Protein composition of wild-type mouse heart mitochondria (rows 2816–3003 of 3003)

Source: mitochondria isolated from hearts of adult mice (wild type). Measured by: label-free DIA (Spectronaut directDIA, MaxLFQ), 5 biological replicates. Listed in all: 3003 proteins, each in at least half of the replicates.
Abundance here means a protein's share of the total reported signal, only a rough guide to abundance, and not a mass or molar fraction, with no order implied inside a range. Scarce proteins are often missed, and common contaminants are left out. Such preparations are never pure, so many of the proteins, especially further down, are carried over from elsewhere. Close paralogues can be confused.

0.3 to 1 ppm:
Atp13a1 (Endoplasmic reticulum transmembrane helix translocase): known location: endoplasmic reticulum
Atp6ap1 (V-type proton ATPase subunit S1): known location: endoplasmic reticulum and cytoplasmic vesicle
Cgnl1 (Cingulin-like protein 1): known location: cell junction and tight junction
Daglb (Diacylglycerol lipase-beta): known location: cell membrane
Dock1 (Dedicator of cytokinesis protein 1): known location: cytoplasm and membrane
Erbin (Erbin): known location: cell junction and hemidesmosome
Ifi47 (GTP-binding protein)
Ighv14-2 (Immunoglobulin heavy variable 14-2)
Lin7c (Protein lin-7 homolog C): known location: cell membrane and basolateral cell membrane
Maged2 (MAGE family member D2)
Map1b (Microtubule-associated protein 1B): known location: cytoplasm and cytoskeleton
Rasa3 (Ras GTPase-activating protein 3)
Tm9sf1 (Transmembrane 9 superfamily member 1): known location: lysosome and cytoplasmic vesicle
Wfs1 (Wolframin): known location: endoplasmic reticulum and cytoplasmic vesicle

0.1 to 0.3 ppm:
Acap2 (Arf-GAP with coiled-coil, ANK repeat and PH domain-containing protein 2): known location: endosome membrane and cell membrane
Acot4 (Peroxisomal succinyl-coenzyme A thioesterase): known location: peroxisome
Acy1 (Aminoacylase-1): known location: cytoplasm
Ago1 (Protein argonaute-1): known location: cytoplasm and p-body
Agpat4 (1-acyl-sn-glycerol-3-phosphate acyltransferase delta): known location: endoplasmic reticulum
Ankrd13a (Ankyrin repeat domain-containing protein 13A): known location: cell membrane and late endosome
Apba3 (Amyloid-beta A4 precursor protein-binding family A member 3): known location: cytoplasm and perinuclear region
Arhgap10 (Rho GTPase-activating protein 10): known location: cytoplasm and perinuclear region
Arhgef10l (Rho guanine nucleotide exchange factor 10-like protein): known location: cytoplasm
Armc6 (Armadillo repeat-containing protein 6)
Arrb1 (Beta-arrestin-1): known location: cytoplasm and nucleus
Asah2 (Neutral ceramidase): known location: cell membrane and membrane raft
Ascc3 (Activating signal cointegrator 1 complex subunit 3): known location: nucleus and cytoplasm
Atg3 (Ubiquitin-like-conjugating enzyme ATG3): known location: cytoplasm
Atp11b (Phospholipid-transporting ATPase IF): known location: recycling endosome membrane and early endosome
Atp6v1e1 (V-type proton ATPase subunit E 1): known location: apical cell membrane and cytoplasmic vesicle
Atxn10 (Ataxin-10): known location: cytoplasm and perinuclear region
Bltp2 (Bridge-like lipid transfer protein family member 2): known location: cell membrane and endoplasmic reticulum
C1ra (Complement C1r-A subcomponent): known location: secreted and cell surface
Calcoco1 (Calcium-binding and coiled-coil domain-containing protein 1): known location: cytoplasm and nucleus
Ccdc6 (Coiled-coil domain-containing protein 6): known location: cytoplasm and cytoskeleton
Cdc42bpa (Serine/threonine-protein kinase MRCK alpha): known location: cytoplasm and cell projection
Cdc42bpb (Serine/threonine-protein kinase MRCK beta): known location: cytoplasm and cell membrane
Cdv3 (Protein CDV3): known location: cytoplasm
Cemip2 (Cell surface hyaluronidase): known location: cell membrane
Chd4 (Chromodomain-helicase-DNA-binding protein 4): known location: nucleus and cytoplasm
Cherp (Calcium homeostasis endoplasmic reticulum protein): known location: cytoplasm and perinuclear region
Chmp7 (Charged multivesicular body protein 7): known location: cytoplasm and nucleus
Chordc1 (Cysteine and histidine-rich domain-containing protein 1)
Clec10a (C-type lectin domain family 10 member A): known location: membrane
Cln5 (Bis(monoacylglycero)phosphate synthase CLN5): known location: lysosome and membrane
Cnot10 (CCR4-NOT transcription complex subunit 10): known location: cytoplasm and nucleus
Cog1 (Conserved oligomeric Golgi complex subunit 1): known location: Golgi
Cog4 (Conserved oligomeric Golgi complex subunit 4): known location: cytoplasm and cytosol
Cope (Coatomer subunit epsilon): known location: cytoplasm and Golgi
Coro7 (Coronin-7): known location: Golgi and cytoplasmic vesicle
Cpsf6 (Cleavage and polyadenylation specificity factor subunit 6): known location: nucleus and nucleoplasm
Crtap (Cartilage-associated protein): known location: secreted and extracellular space
Csk (Tyrosine-protein kinase CSK): known location: cytoplasm and cell membrane
Dennd5a (DENN domain-containing protein 5A): known location: Golgi
Dgke (Diacylglycerol kinase epsilon): known location: membrane and cytoplasm
Dnajc8 (DnaJ homolog subfamily C member 8): known location: nucleus
Dock2 (Dedicator of cytokinesis protein 2): known location: endomembrane system and cytoplasm
Eefsec (Selenocysteine-specific elongation factor): known location: cytoplasm and nucleus
Eif2ak2 (Interferon-induced, double-stranded RNA-activated protein kinase): known location: cytoplasm and nucleus
Eif3i (Eukaryotic translation initiation factor 3 subunit I): known location: cytoplasm
Emd (Emerin): known location: nucleus
Enah (Protein enabled homolog): known location: cytoplasm and cytoskeleton
Eps15l1 (Epidermal growth factor receptor substrate 15-like 1): known location: cell membrane and nucleus
Ero1a (ERO1-like protein alpha): known location: endoplasmic reticulum and Golgi
Fbln2 (Fibulin-2): known location: secreted and extracellular space
Fbxo40 (F-box only protein 40): known location: cytoplasm
Fbxo6 (F-box only protein 6): known location: cytoplasm
Fmnl1 (Formin-like protein 1): known location: cytoplasm and cell membrane
Fndc3a (Fibronectin type-III domain-containing protein 3A): known location: Golgi
G3bp2 (Ras GTPase-activating protein-binding protein 2): known location: cytoplasm and stress granule
Galc (Galactocerebrosidase): known location: lysosome
Gbf1 (Golgi-specific brefeldin A-resistance guanine nucleotide exchange factor 1): known location: Golgi and endoplasmic reticulum
Gmpr2 (GMP reductase 2)
Golgb1 (Golgi autoantigen, golgin subfamily b, macrogolgin 1)
Hdac6 (Protein deacetylase HDAC6): known location: cytoplasm and cytoskeleton
Hmbs (Porphobilinogen deaminase): known location: cytoplasm and cytosol
Inpp4b (Type II inositol 3,4-bisphosphate 4-phosphatase)
Iqsec1 (IQ motif and SEC7 domain-containing protein 1): known location: cytoplasm and nucleus
Kbtbd2 (Kelch repeat and BTB domain-containing protein 2)
Kif1b (Kinesin-like protein KIF1B): known location: cytoplasm and cytoskeleton
Kif2a (Kinesin-like protein KIF2A): known location: cytoplasm and cytoskeleton
Lhpp (Phospholysine phosphohistidine inorganic pyrophosphate phosphatase): known location: cytoplasm and nucleus
Llgl2 (LLGL scribble cell polarity complex component 2): known location: cytoplasm
Lmcd1 (LIM and cysteine-rich domains protein 1): known location: cytoplasm and nucleus
Lnpk (Endoplasmic reticulum junction formation protein lunapark): known location: endoplasmic reticulum
Lrba (Lipopolysaccharide-responsive and beige-like anchor protein): known location: cell membrane and endoplasmic reticulum
Lsp1 (Lymphocyte-specific protein 1): known location: cell membrane
Mboat2 (Membrane-bound glycerophospholipid O-acyltransferase 2): known location: endoplasmic reticulum
Mib1 (E3 ubiquitin-protein ligase MIB1): known location: cytoplasm and cytoskeleton
Mios (GATOR2 complex protein MIOS): known location: lysosome
Mon2 (Protein MON2 homolog): known location: early endosome membrane
Mtmr1 (Phosphatidylinositol-3-phosphate phosphatase MTMR1): known location: cell membrane and cytoplasm
Myo1f (Unconventional myosin-If)
Ndrg4 (Protein NDRG4): known location: cytoplasm and cytosol
Nfkb1 (Nuclear factor NF-kappa-B p105 subunit): known location: cytoplasm and nucleus
Npr3 (Atrial natriuretic peptide receptor 3): known location: cell membrane
Nucb2 (Nucleobindin-2): known location: cytoplasm and perikaryon
Osbpl8 (Oxysterol-binding protein-related protein 8): known location: endoplasmic reticulum and nucleus
Pde1c (Dual specificity calcium/calmodulin-dependent 3',5'-cyclic nucleotide phosphodiesterase 1C): known location: lysosome
Phldb1 (Pleckstrin homology-like domain family B member 1)
Piezo1 (Piezo-type mechanosensitive ion channel component 1): known location: endoplasmic reticulum and cell membrane
Pik3c3 (Phosphatidylinositol 3-kinase catalytic subunit type 3): known location: midbody and late endosome
Pkn2 (Serine/threonine-protein kinase N2): known location: cytoplasm and nucleus
Plcg2 (1-phosphatidylinositol 4,5-bisphosphate phosphodiesterase gamma-2): known location: membrane raft
Poglut3 (Protein O-glucosyltransferase 3): known location: endoplasmic reticulum
Ppat (Amidophosphoribosyltransferase)
Ppme1 (Protein phosphatase methylesterase 1)
Ppp6r1 (Serine/threonine-protein phosphatase 6 regulatory subunit 1): known location: cytoplasm
Prkar2b (cAMP-dependent protein kinase type II-beta regulatory subunit): known location: cytoplasm and cell membrane
Prpsap1 (Phosphoribosyl pyrophosphate synthase-associated protein 1)
Prrc2c (Protein PRRC2C): known location: cytoplasm and stress granule
Psmb7 (Proteasome subunit beta type-7): known location: cytoplasm and nucleus
Psmg1 (Proteasome assembly chaperone 1): known location: cytoplasm and endoplasmic reticulum
Ptpn6 (Tyrosine-protein phosphatase non-receptor type 6): known location: cytoplasm and nucleus
Qsox2 (Sulfhydryl oxidase 2): known location: membrane
Rab4b (Ras-related protein Rab-4B): known location: cell membrane and early endosome membrane
Rabep1 (Rab GTPase-binding effector protein 1): known location: cytoplasm and early endosome
Rbm14 (RNA-binding protein 14): known location: nucleus and nucleolus
Rbm39 (RNA-binding protein 39): known location: nucleus
Relch (RAB11-binding protein RELCH): known location: recycling endosome and Golgi
Sesn1 (Sestrin-1): known location: nucleus and cytoplasm
Siglec1 (Sialoadhesin): known location: cell membrane and secreted
Skic2 (Superkiller complex protein 2): known location: nucleus and cytoplasm
Skic3 (Superkiller complex protein 3): known location: cytoplasm and nucleus
Slc9a9 (Sodium/hydrogen exchanger 9): known location: late endosome membrane and cell membrane
Snx4 (Sorting nexin-4): known location: early endosome and early endosome membrane
Sptlc2 (Serine palmitoyltransferase 2): known location: endoplasmic reticulum
Srgap2 (SLIT-ROBO Rho GTPase-activating protein 2): known location: cell membrane and cell projection
Srrt (Serrate RNA effector molecule homolog): known location: nucleus and nucleoplasm
Ssu72 (RNA polymerase II subunit A C-terminal domain phosphatase SSU72): known location: nucleus and cytoplasm
Stk11ip (Serine/threonine-protein kinase 11-interacting protein): known location: cytoplasm
Susd2 (Sushi domain-containing protein 2): known location: cell membrane
Swap70 (Switch-associated protein 70): known location: cytoplasm and cell membrane
Syk (Tyrosine-protein kinase SYK): known location: cell membrane and cytoplasm
Tab1 (TGF-beta-activated kinase 1 and MAP3K7-binding protein 1): known location: cytoplasm and cytosol
Taok3 (Serine/threonine-protein kinase TAO3): known location: cytoplasm and cell membrane
Tgtp2/Tgtp1 (T-cell-specific guanine nucleotide triphosphate-binding protein 2): known location: cytoplasm and endoplasmic reticulum
Thoc2 (THO complex subunit 2): known location: nucleus and cytoplasm
Tmem259 (Membralin): known location: endoplasmic reticulum
Tmem33 (Transmembrane protein 33): known location: endoplasmic reticulum and melanosome
Tmod4 (Tropomodulin-4): known location: cytoplasm and cytoskeleton
Tnip1 (TNFAIP3-interacting protein 1): known location: cytoplasm and nucleus
Top2b (DNA topoisomerase 2-beta): known location: nucleus and nucleolus
Tor3a (Torsin-3A): known location: cytoplasm and endoplasmic reticulum
Tpmt (Thiopurine S-methyltransferase): known location: cytoplasm
Trappc12 (Trafficking protein particle complex subunit 12): known location: endoplasmic reticulum and nucleus
Trim32 (E3 ubiquitin-protein ligase TRIM32): known location: cytoplasm
Trim47 (E3 ubiquitin-protein ligase TRIM47): known location: cytoplasm and nucleus
Trip11 (Thyroid hormone receptor interactor 11)
Trit1 (tRNA dimethylallyltransferase): known location: mitochondrion and cytoplasm
Trpv2 (Transient receptor potential cation channel subfamily V member 2): known location: cell membrane and cytoplasm
Tsc1 (Hamartin): known location: lysosome and cytoplasm
Tsg101 (Tumor susceptibility gene 101 protein): known location: cytoplasm and early endosome membrane
Uaca (Uveal autoantigen with coiled-coil domains and ankyrin repeats): known location: nucleus and cytoplasm
Uba7 (Ubiquitin-like modifier-activating enzyme 7): known location: cytoplasm and nucleus
Ubr3 (E3 ubiquitin-protein ligase UBR3): known location: membrane
Unc93b1 (Protein unc-93 homolog B1): known location: endoplasmic reticulum and endosome
Uprt (Uracil phosphoribosyltransferase homolog): known location: cytoplasm and nucleus
Usp28 (Ubiquitin carboxyl-terminal hydrolase 28): known location: nucleus and nucleoplasm
Vasp (Vasodilator-stimulated phosphoprotein): known location: cytoplasm and cytoskeleton
Vkorc1l1 (Vitamin K epoxide reductase complex subunit 1-like protein 1): known location: endoplasmic reticulum
Vps25 (Vacuolar protein-sorting-associated protein 25): known location: cytoplasm and endosome membrane
Wdr26 (WD repeat-containing protein 26): known location: cytoplasm and nucleus
Wdr37 (WD repeat-containing protein 37): known location: cytoplasm and nucleus
Wdr48 (WD repeat-containing protein 48): known location: nucleus and cytoplasm
Wdr7 (WD repeat-containing protein 7)
Xpot (Exportin-T): known location: nucleus and cytoplasm
Zbtb8os (Protein archease)
Zer1 (Protein zer-1 homolog)
Zyg11b (Protein zyg-11 homolog B)
Zzef1 (Zinc finger ZZ-type and EF-hand domain-containing protein 1)

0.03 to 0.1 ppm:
Akap1 (A-kinase anchor protein 1, mitochondrial): known location: mitochondrion and endoplasmic reticulum
Aox1 (Aldehyde oxidase 1): known location: cytoplasm
Bag1 (BAG family molecular chaperone regulator 1): known location: nucleus and cytoplasm
Birc6 (Dual E2 ubiquitin-conjugating enzyme/E3 ubiquitin-protein ligase BIRC6): known location: Golgi and endosome
Elmo1 (Engulfment and cell motility protein 1): known location: cytoplasm and cell membrane
Fem1al/Fem1aa (Protein fem-1 homolog A-like): known location: mitochondrion and cytoplasm
Gbp7 (Guanylate-binding protein 7): known location: cytoplasmic vesicle membrane
Gimap8 (GTPase IMAP family member 8): known location: endoplasmic reticulum and Golgi
Ipo11 (Importin-11): known location: cytoplasm and nucleus
Itpr2 (Inositol 1,4,5-trisphosphate-gated calcium channel ITPR2): known location: endoplasmic reticulum and cytoplasmic vesicle
Nemf (Ribosome quality control complex subunit NEMF): known location: cytoplasm and cytosol
Nmt2 (Glycylpeptide N-tetradecanoyltransferase 2): known location: cytoplasm and membrane
Osbpl11 (Oxysterol-binding protein-related protein 11): known location: late endosome membrane and Golgi
Ppfia2 (Liprin-alpha-2): known location: cytoplasm and cell surface
Rbm15 (RNA-binding protein 15): known location: nucleus and nucleoplasm
Slc7a5 (Large neutral amino acids transporter small subunit 1): known location: apical cell membrane and cell membrane
Smpdl3b (Acid sphingomyelinase-like phosphodiesterase 3b): known location: secreted and cell membrane